CTHT_0058830 (Nascent polypeptide-associated complex subunit alpha-like UBA domain-containing protein) in Chaetomium thermophilum

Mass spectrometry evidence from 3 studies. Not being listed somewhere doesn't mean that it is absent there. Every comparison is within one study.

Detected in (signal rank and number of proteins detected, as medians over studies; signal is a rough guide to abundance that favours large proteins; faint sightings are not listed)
- cultured cells; rank 610 of 5000 (1 study)
- mycelium; rank 1800 of 3700 (1 study)

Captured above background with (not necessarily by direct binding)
- Naa15 pull-down vs untagged wild-type control — IgG-Sepharose TAP pull-outs from mycelium of Chaetomium thermophilum — 24× (n=3)